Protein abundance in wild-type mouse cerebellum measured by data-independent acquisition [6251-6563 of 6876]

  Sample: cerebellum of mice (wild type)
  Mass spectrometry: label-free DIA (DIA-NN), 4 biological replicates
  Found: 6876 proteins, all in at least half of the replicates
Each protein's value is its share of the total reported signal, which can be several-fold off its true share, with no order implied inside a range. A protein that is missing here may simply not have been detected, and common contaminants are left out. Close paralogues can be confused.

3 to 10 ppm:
symbol,name
Aagab,Alpha- and gamma-adaptin-binding protein p34
Aasdhppt,L-aminoadipate-semialdehyde dehydrogenase-phosphopantetheinyl transferase
Abcb9,ABC-type oligopeptide transporter ABCB9
Abcc4,ATP-binding cassette sub-family C member 4
Abcd4,Lysosomal cobalamin transporter ABCD4
Abl1,Tyrosine-protein kinase ABL1
Acot8,Acyl-coenzyme A thioesterase 8
Actr8,Actin-related protein 8
Adcy2,Adenylate cyclase type 2
Aifm2,Ferroptosis suppressor protein 1
Akirin2,Akirin-2
Alg13,UDP-N-acetylglucosamine transferase subunit ALG13
Ano6,Anoctamin-6
Antxr1,Anthrax toxin receptor 1
Ap4b1,AP-4 complex subunit beta-1
Ap4e1,AP-4 complex subunit epsilon-1
Apc2,Adenomatous polyposis coli protein 2
Arf2,ADP-ribosylation factor 2
Atp13a5,Probable cation-transporting ATPase 13A5
Atp6v0a2,V-type proton ATPase 116 kDa subunit a 2
Baz2a,Bromodomain adjacent to zinc finger domain protein 2A
Bicd1,Protein bicaudal D homolog 1
Bicral,BRD4-interacting chromatin-remodeling complex-associated protein-like
Bmal1,Basic helix-loop-helix ARNT-like protein 1
Bms1,"BMS1 homolog, ribosome assembly protein (Yeast)"
Brap,BRCA1-associated protein
Brd8,Bromodomain-containing protein 8
Btg1,Protein BTG1
Bud23,18S rRNA (guanine-N(7))-methyltransferase
C1qb,Complement C1q subcomponent subunit B
Cacnb1,Voltage-dependent L-type calcium channel subunit beta-1
Camta2,Calmodulin-binding transcription activator 2
Casd1,N-acetylneuraminate (7)9-O-acetyltransferase
Ccdc141,Coiled-coil domain-containing protein 141
Ccdc97,Coiled-coil domain-containing protein 97
Ccp110,Centriolar coiled-coil protein of 110 kDa
Cdh22,Cadherin-22
Cdh6,Cadherin-6
Cdk12,Cyclin-dependent kinase 12
Cdk13,Cyclin-dependent kinase 13
Cdk5r2,Cyclin-dependent kinase 5 activator 2
Cdyl,Chromodomain Y-like protein
Cemip2,Cell surface hyaluronidase
Cep131,Centrosomal protein of 131 kDa
Cep43,Centrosomal protein 43
Cep97,Centrosomal protein of 97 kDa
Chd6,Chromodomain-helicase-DNA-binding protein 6
Cmip,C-Maf-inducing protein
Cpsf4,Cleavage and polyadenylation specificity factor subunit 4
Crabp1,Cellular retinoic acid-binding protein 1
Crebbp,Histone lysine acetyltransferase CREBBP
Ctu1,Cytoplasmic tRNA 2-thiolation protein 1
Cyp2s1,Cytochrome P450 2S1
Dcp2,m7GpppN-mRNA hydrolase
Dda1,DET1- and DDB1-associated protein 1
Ddc,Aromatic-L-amino-acid decarboxylase
Ddx55,ATP-dependent RNA helicase DDX55
Dennd4a,DENN/MADD domain-containing 4A
Det1,DET1 homolog
Dgcr2,Integral membrane protein DGCR2/IDD
Dgcr8,Microprocessor complex subunit DGCR8
Dipk1a,Divergent protein kinase domain 1A
Dnaaf5,Dynein axonemal assembly factor 5
Dnajc28,DnaJ homolog subfamily C member 28
Dpp4,Dipeptidyl peptidase 4
Dzip3,E3 ubiquitin-protein ligase DZIP3
Ebf1,Transcription factor COE1
Edil3,EGF-like repeat and discoidin I-like domain-containing protein 3
Efhd1,EF-hand domain-containing protein D1
Eif1ad,Probable RNA-binding protein EIF1AD
Elac1,Zinc phosphodiesterase ELAC protein 1
Elf2,ETS-related transcription factor Elf-2
Elk1,ETS domain-containing protein Elk-1
Ephb1,Ephrin type-B receptor 1
Ercc3,General transcription and DNA repair factor IIH helicase/translocase subunit XPB
Fam13a,Protein FAM13A
Fbxo38,F-box only protein 38
Fbxo45,F-box/SPRY domain-containing protein 1
Fem1b,Protein fem-1 homolog B
Fmo5,Flavin-containing monooxygenase 5
Frmd6,FERM domain-containing protein 6
Galnt1,Polypeptide N-acetylgalactosaminyltransferase 1
Gan,Gigaxonin
Ganc,Neutral alpha-glucosidase C
Golt1b,Vesicle transport protein GOT1B
Gpam,"Glycerol-3-phosphate acyltransferase 1, mitochondrial"
Gpc4,Glypican-4
Gpr68,G-protein coupled receptor 68
Gprasp2,G-protein coupled receptor-associated sorting protein 2
Grcc10,Protein C10
Grk5,G protein-coupled receptor kinase 5
Grm7,Metabotropic glutamate receptor 7
Grwd1,Glutamate-rich WD repeat-containing protein 1
Gtf2e1,General transcription factor IIE subunit 1
H6pd,GDH/6PGL endoplasmic bifunctional protein
Hcfc2,Host cell factor 2
Hdac8,Histone deacetylase 8
Heatr1,HEAT repeat-containing protein 1
Hmgxb4,HMG box domain-containing 4
Icam2,Intercellular adhesion molecule 2
Igsf3,Immunoglobulin superfamily member 3
Imp4,U3 small nucleolar ribonucleoprotein protein IMP4
Inip,SOSS complex subunit C
Ipo8,Importin-8
Itih2,Inter-alpha-trypsin inhibitor heavy chain H2
Jmjd6,Bifunctional arginine demethylase and lysyl-hydroxylase JMJD6
Jun,Transcription factor Jun
Kat6a,Histone acetyltransferase KAT6A
Kat8,Histone acetyltransferase KAT8
Kbtbd4,Kelch repeat and BTB domain-containing protein 4
Kcnab3,Voltage-gated potassium channel subunit beta-3
Kcnh1,Voltage-gated delayed rectifier potassium channel KCNH1
Kcnj11,ATP-sensitive inward rectifier potassium channel 11
Kdelr1,ER lumen protein-retaining receptor 1
Kdm5a,Lysine-specific demethylase 5A
Kdm6a,Lysine-specific demethylase 6A
Kin,DNA/RNA-binding protein KIN17
Klhdc2,Kelch domain-containing protein 2
Klhl36,Kelch-like protein 36
Klhl42,Kelch-like protein 42
Kmt2a,Histone-lysine N-methyltransferase 2A
Lama5,Laminin subunit alpha-5
Large1,Xylosyl- and glucuronyltransferase LARGE1
Ldlrap1,Low density lipoprotein receptor adapter protein 1
Leng8,Leukocyte receptor cluster member 8 homolog
Lgals9,Galectin-9
Lgi4,Leucine-rich repeat LGI family member 4
Lipt1,"Lipoyl amidotransferase LIPT1, mitochondrial"
Lpin2,Phosphatidate phosphatase LPIN2
Lrch2,Leucine-rich repeat and calponin homology domain-containing protein 2
Lrfn3,Leucine-rich repeat and fibronectin type-III domain-containing protein 3
LRWD1,Leucine-rich repeat and WD repeat-containing protein 1
Man2b1,Lysosomal alpha-mannosidase
Man2b2,Epididymis-specific alpha-mannosidase
Mapk7,Mitogen-activated protein kinase 7
Mblac1,Metallo-beta-lactamase domain-containing protein 1
Mdga2,MAM domain-containing glycosylphosphatidylinositol anchor protein 2
Mdm1,Nuclear protein MDM1
Mdn1,Midasin
Med27,Mediator of RNA polymerase II transcription subunit 27
Med8,Mediator of RNA polymerase II transcription subunit 8
Megf10,Multiple epidermal growth factor-like domains protein 10
Metap1d,"Methionine aminopeptidase 1D, mitochondrial"
Mga,MAX gene-associated protein
Mindy3,Ubiquitin carboxyl-terminal hydrolase MINDY-3
Morc3,MORC family CW-type zinc finger protein 3
Morn4,MORN repeat-containing protein 4
Mre11,Double-strand break repair protein MRE11
Mrfap1,MORF4 family-associated protein 1
Mroh1,Maestro heat-like repeat-containing protein family member 1
Mrpl51,Large ribosomal subunit protein mL51
Mrps18b,Small ribosomal subunit protein mS40
Mrtfb,Myocardin-related transcription factor B
Mtmr10,Myotubularin-related protein 10
Mtrr,Methionine synthase reductase
Mxra8,Matrix remodeling-associated protein 8
Myo1e,Unconventional myosin-Ie
Nadk,NAD kinase
Nav3,Neuron navigator 3
Nbn,Nibrin
Nek1,Serine/threonine-protein kinase Nek1
Nek4,Serine/threonine-protein kinase Nek4
Neurl4,Neuralized-like protein 4
Nfat5,Nuclear factor of activated T-cells 5
Nfrkb,Nuclear factor related to kappa-B-binding protein
Nfx1,Transcriptional repressor NF-X1
Ngdn,Neuroguidin
Nop14,Nucleolar protein 14
Nr2f2,COUP transcription factor 2
Nrde2,Nuclear exosome regulator NRDE2
Nsmce3,Non-structural maintenance of chromosomes element 3 homolog
Nsrp1,Nuclear speckle splicing regulatory protein 1
Nsun6,tRNA (cytosine(72)-C(5))-methyltransferase NSUN6
Ntng1,Netrin-G1
Ntng2,Netrin-G2
Nudt14,Uridine diphosphate glucose pyrophosphatase NUDT14
Nup42,Nucleoporin NUP42
Nyap1,Neuronal tyrosine-phosphorylated phosphoinositide-3-kinase adapter 1
Otub2,Ubiquitin thioesterase OTUB2
Pak4,Serine/threonine-protein kinase PAK 4
Pam,Peptidyl-glycine alpha-amidating monooxygenase
Parp3,Protein mono-ADP-ribosyltransferase PARP3
Patl1,Protein PAT1 homolog 1
Patz1,POZ (BTB) and AT hook-containing zinc finger 1
Pcsk6,Proprotein convertase subtilisin/kexin type 6
Pdcd11,Protein RRP5 homolog
Pde4dip,Myomegalin
Pex10,Peroxisome biogenesis factor 10
Pex11b,Peroxisomal membrane protein 11B
Pex26,Peroxisome assembly protein 26
Pgcka1,PDCD10 and GCKIII kinases-associated protein 1
Phf21a,PHD finger protein 21A
Pip5k1b,Phosphatidylinositol 4-phosphate 5-kinase type-1 beta
Pla2g15,Lysosomal phospholipase A and acyltransferase
Pla2g4a,Cytosolic phospholipase A2
Pla2g4e,Cytosolic phospholipase A2 epsilon
Pld1,Phospholipase D1
Plxnc1,Plexin-C1
Pnck,Calcium/calmodulin-dependent protein kinase type 1B
Poglut3,Protein O-glucosyltransferase 3
Polr2m,DNA-directed RNA polymerase II subunit GRINL1A
Polr3d,DNA-directed RNA polymerase III subunit RPC4
Polr3f,DNA-directed RNA polymerase III subunit RPC6
Polrmt,"DNA-directed RNA polymerase, mitochondrial"
Ppcdc,Phosphopantothenoylcysteine decarboxylase
Ppm1j,Protein phosphatase 1J
Prdm10,PR domain zinc finger protein 10
Proser1,Proline and serine-rich protein 1
Prph,Peripherin
Ptgs1,Prostaglandin G/H synthase 1
Ptpn13,Tyrosine-protein phosphatase non-receptor type 13
Ptpn3,Tyrosine-protein phosphatase non-receptor type 3
Ptprt,Receptor-type tyrosine-protein phosphatase T
Pwp1,Periodic tryptophan protein 1 homolog
Q0VG49,Uncharacterized protein C15orf61 homolog
Q8VCE4,Uncharacterized protein C9orf40 homolog
Q9CQ90,Uncharacterized protein C9orf85 homolog
R3hdm1,R3H domain-containing 1
Rab11fip1,Rab11 family-interacting protein 1
Rab27b,Ras-related protein Rab-27B
Rab3b,Ras-related protein Rab-3B
Rab43,Ras-related protein Rab-43
Rabep2,Rab GTPase-binding effector protein 2
Rai14,Ankycorbin
Rapgefl1,Rap guanine nucleotide exchange factor-like 1
Rasip1,Ras-interacting protein 1
Rbm34,RNA-binding protein 34
Rbmx2,"RNA-binding motif protein, X-linked 2"
Rcan2,Calcipressin-2
Rgl2,Ral guanine nucleotide dissociation stimulator-like 2
Ric3,Protein RIC-3
Rnaseh2c,Ribonuclease H2 subunit C
Rpap1,RNA polymerase II-associated protein 1
Rpf2,Ribosome production factor 2 homolog
Rps6kc1,Ribosomal protein S6 kinase delta-1
Rpusd2,Pseudouridylate synthase RPUSD2
Rsrc1,Serine/Arginine-related protein 53
Samd4b,Protein Smaug homolog 2
Scyl3,Protein-associating with the carboxyl-terminal domain of ezrin
Secisbp2l,Selenocysteine insertion sequence-binding protein 2-like
Sema4a,Semaphorin-4A
Sema6d,Semaphorin-6D
Serpinf1,Pigment epithelium-derived factor
Setdb1,Histone-lysine N-methyltransferase SETDB1
Sh3bp5l,SH3 domain-binding protein 5-like
Sidt2,SID1 transmembrane family member 2
Sil1,Nucleotide exchange factor SIL1
Slain1,SLAIN motif-containing protein 1
Slc25a36,Solute carrier family 25 member 36
Slc26a6,Solute carrier family 26 member 6
Slc35g2,Solute carrier family 35 member G2
Slc4a2,Anion exchange protein 2
Smarcad1,SWI/SNF-related matrix-associated actin-dependent regulator of chromatin subfamily A containing DEAD/H box 1
Smc6,Structural maintenance of chromosomes protein 6
Smyd3,Histone-lysine N-methyltransferase SMYD3
Sntb1,Beta-1-syntrophin
Sobp,Sine oculis-binding protein homolog
Sorcs3,VPS10 domain-containing receptor SorCS3
Spg11,Spatacsin
St8sia3,"Alpha-N-acetylneuraminate alpha-2,8-sialyltransferase ST8SIA3"
Stac2,SH3 and cysteine-rich domain-containing protein 2
Stambpl1,AMSH-like protease
Stk4,Serine/threonine-protein kinase 4
Stox2,Storkhead-box protein 2
Synj2,Synaptojanin-2
Taf12,Transcription initiation factor TFIID subunit 12
Taf9b/Taf9,Transcription initiation factor TFIID subunit 9B
Tcp11l2,T-complex protein 11-like protein 2
Tecpr2,Tectonin beta-propeller repeat-containing 2
Tef,Thyrotroph embryonic factor
Tenm4,Teneurin-4
Tigd2,Tigger transposable element-derived protein 2
Tinagl1,Tubulointerstitial nephritis antigen-like
Tmem175,Endosomal/lysosomal proton channel TMEM175
Tmem198b,Transmembrane protein 198b
Tnfaip8,Tumor necrosis factor alpha-induced protein 8
Tor1a,Torsin-1A
Trak2,"Trafficking protein, kinesin-binding 2"
Trim36,E3 ubiquitin-protein ligase Trim36
Trmt1l,tRNA (guanine(27)-N(2))-dimethyltransferase
Trmt61a,tRNA (adenine(58)-N(1))-methyltransferase catalytic subunit TRMT61A
Tspan15,Tetraspanin-15
Ttll1,Polyglutamylase complex subunit TTLL1
Tubgcp6,Gamma-tubulin complex component 6
Ube2b,Ubiquitin-conjugating enzyme E2 B
Ubl7,Ubiquitin-like protein 7
Ubxn2a,UBX domain-containing protein 2A
Unc5b,Netrin receptor UNC5B
Unc80,Protein unc-80 homolog
Usf1,Upstream stimulatory factor 1
Usp33,Ubiquitin carboxyl-terminal hydrolase 33
Usp54,Ubiquitin carboxyl-terminal hydrolase 54
Utp14a,U3 small nucleolar RNA-associated protein 14 homolog A
Utp6,U3 small nucleolar RNA-associated protein 6 homolog
Vwa1,von Willebrand factor A domain-containing protein 1
Wdr36,WD repeat domain 36
Wdr59,GATOR2 complex protein WDR59
Wdtc1,WD and tetratricopeptide repeats protein 1
Whr1,Winged helix repair factor 1
Wipf1,WAS/WASL-interacting protein family member 1
Xpo4,Exportin-4
Xpo6,Exportin-6
Xxylt1,Xyloside xylosyltransferase 1
Yap1,Transcriptional coactivator YAP1
Yju2,Splicing factor YJU2
Zfp362,Zinc finger protein 362
Zfp91,E3 ubiquitin-protein ligase ZFP91
Zkscan1,Zinc finger protein with KRAB and SCAN domains 1
Znf280d,Zinc finger protein 280D
Znf318,Zinc finger protein 318
Znf532,Zinc finger protein 532
Znf579,Zinc finger protein 579
Znf703,Zinc finger protein 703